Aquaporin PIP2-7 (PIP2-7) in Arabidopsis thaliana

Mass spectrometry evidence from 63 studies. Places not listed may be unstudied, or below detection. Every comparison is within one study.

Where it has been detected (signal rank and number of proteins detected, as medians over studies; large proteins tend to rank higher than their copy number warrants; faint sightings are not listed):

• root	no. 380 of 4800 (7 studies, 290 to 940)
• rosette	no. 470 of 3800 (3 studies, 360 to 500)
• shoot	no. 540 of 4400 (5 studies, 230 to 1200)
• cultured cells	no. 740 of 5100 (2 studies, 280 to 1200)
• seedling	no. 710 of 4300 (13 studies, middle half 550 to 1000)
• seed	no. 1000 of 7800 (1 study)
• leaf	no. 570 of 2300 (12 studies, middle half 320 to 790)
• leaf trichomes	no. 410 of 940 (1 study)
• dry seed	no. 760 of 2800 (1 study)
• whole plant	no. 1100 of 4600 (5 studies, 500 to 1600)
• leaf epidermis (Arabidopsis thaliana with Fusarium graminearum)	no. 1000 of 3600 (1 study)
• leaf epidermis	no. 1100 of 3700 (1 study)
• seedling (Arabidopsis thaliana with Actinacidiphila cocklensis)	no. 1300 of 2400 (1 study)
• seedling (Arabidopsis thaliana with Actinacidiphila bryophytorum)	no. 1300 of 2400 (1 study)
• cell suspension culture	no. 2500 of 4800 (1 study)

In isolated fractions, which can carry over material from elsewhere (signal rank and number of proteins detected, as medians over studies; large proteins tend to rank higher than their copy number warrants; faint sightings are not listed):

• inflorescence, nuclei-enriched extract	no. 68 of 3200 (1 study)
• leaf, Golgi apparatus	no. 37 of 730 (1 study)
• root, plasma membrane	no. 170 of 4800 (1 study)
• cultured cells, clathrin-coated vesicles	no. 260 of 3400 (1 study)
• leaf, membranes	no. 260 of 2000 (2 studies, 71 to 450)
• leaf nuclei, nuclear extract	no. 330 of 1600 (1 study)
• leaf, cell wall	no. 480 of 2300 (1 study)
• seed, polysomes	no. 740 of 5300 (1 study)
• chloroplasts	no. 890 of 3700 (1 study)
• seed, monosomes	no. 1300 of 6300 (1 study)

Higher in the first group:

• phosphate vs phosphite [Arabidopsis thaliana suspension cell cultures]: 1.7-fold (n=4)
• YFP-AFP2 overexpression vs dwa1 dwa2 double mutant, both in dwa1 dwa2 background [dry seeds of Arabidopsis thaliana]: 1.8-fold (n=3)
• carbon starvation vs control with carbon [Arabidopsis thaliana Col-0 plants]: 1.7-fold (n=4)
• carbon starvation vs control with carbon, in atg5 knockout [Arabidopsis thaliana plants]: 1.8-fold (n=4)
• carbon starvation vs control with carbon, in atg7 knockout [Arabidopsis thaliana plants]: 1.5-fold (n=4)
• carbon starvation vs control with carbon, in atg8 nine-gene mutant [Arabidopsis thaliana plants]: 2.2-fold (n=4)

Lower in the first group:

• phosphite vs phosphate-starved [Arabidopsis thaliana suspension cell cultures]: 1.6-fold (n=4)
• ciaf1-1 mutant vs wild type Col-0 [leaves of mature rosette of Arabidopsis thaliana]: 1.4-fold (n=2)
• pNHP1 line vs wild type [leaves of 28-day-old Arabidopsis thaliana plants]: 1.5-fold (n=3)
• pNHP2 line vs wild type [leaves of 28-day-old Arabidopsis thaliana plants]: 1.7-fold (n=3)
• proUBQ10::sfGFP-MfnG (OMY-producing) vs wild type [roots of 14-day-old Arabidopsis thaliana seedlings grown on MS Gelzan plates]: 1.8-fold (n=3)
• gun1-101 clpc1 double mutant (20 days) vs wild type (11 days) [seedlings of Arabidopsis thaliana Col-0]: 1.6-fold (n=3)
• rof1 rof2 double mutant vs wild type, both at 22 °C [rof1 rof2 double mutant Arabidopsis thaliana seedlings vs wild-type Arabidopsis thaliana seedlings]: 2.4-fold (n=3)
• var1-1 mutant vs wild type, under cold stress at 12 °C [whole Arabidopsis thaliana plants]: 2.2-fold (n=3)
• nitrogen starvation vs control with nitrogen, in atg7 knockout [Arabidopsis thaliana plants]: 1.6-fold (n=4)
• nitrogen starvation vs control with nitrogen, in atg8 nine-gene mutant [Arabidopsis thaliana plants]: 1.7-fold (n=4)

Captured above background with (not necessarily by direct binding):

• FER-GFP pull-down vs Lti6b-GFP pull-down, untreated [anti-GFP pull-downs from rosettes of 5-week-old Arabidopsis thaliana Col-0 plants]: 2.1-fold (n=4)
• FER-GFP pull-down vs Lti6b-GFP pull-down, both Silwet mock treated [anti-GFP pull-downs from rosettes of 5-week-old Arabidopsis thaliana Col-0 plants]: 2.8-fold (n=4)
• YFP-RH3 pull-down vs untransformed control, Pst DC3000 (HopZ1a) inoculated [anti-GFP pull-downs from leaves of adult Arabidopsis thaliana plants inoculated with Pseudomonas syringae pv. tomato DC3000 (HopZ1a)]: 3.5-fold (n=3)
• GFP-FREE1 pull-down vs GFP alone [anti-GFP pull-downs from Arabidopsis thaliana seedlings]: quantified only in GFP-FREE1 (n=3)
• AP-3β-GFP pull-down vs GFP alone [anti-GFP pull-downs from 7-day-old Arabidopsis thaliana seedlings expressing AP-3β-GFP vs anti-GFP pull-downs from 7-day-old Arabidopsis thaliana seedlings expressing GFP]: quantified only in AP-3β-GFP (n=2)
• NRL5-miniTurbo pull-down vs promoter-only YFP-miniTurbo, both on control plates [miniTurbo proximity-labelling pull-downs from Arabidopsis thaliana seedlings]: 3.3-fold (n=6)
• NRL5-miniTurbo pull-down vs promoter-only YFP-miniTurbo, both under low water potential [miniTurbo proximity-labelling pull-downs from Arabidopsis thaliana seedlings]: 4.5-fold (n=4)
• NRL5 P335L-miniTurbo pull-down vs promoter-only YFP-miniTurbo, both on control plates [miniTurbo proximity-labelling pull-downs from Arabidopsis thaliana seedlings]: 3-fold (n=6)

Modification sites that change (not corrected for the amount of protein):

• K15 ubiquitination (K-ε-GG) (P93004): dexamethasone (10 µM, 6 h, VND7 induction) vs mock, in VND7-VP16-GR line [10-day-old Arabidopsis thaliana seedlings]: quantified only in VND7 DEX (n=4)
• K3 ubiquitination (K-ε-GG) (P93004): dexamethasone (10 µM, 6 h, VND7 induction) vs mock, in VND7-VP16-GR line [10-day-old Arabidopsis thaliana seedlings]: 2.3-fold higher (n=4)
• S273 phosphorylation (P93004): phosphate vs phosphate-starved [Arabidopsis thaliana suspension cell cultures]: 7.3-fold higher (n=4)
• S273 phosphorylation (P93004): phosphate vs phosphite [Arabidopsis thaliana suspension cell cultures]: 3.2-fold higher (n=3)
• S276 phosphorylation (P93004): phosphate vs phosphate-starved [Arabidopsis thaliana suspension cell cultures]: 10-fold higher (n=4)
• S276 phosphorylation (P93004): phosphate vs phosphite [Arabidopsis thaliana suspension cell cultures]: 4.4-fold higher (n=3)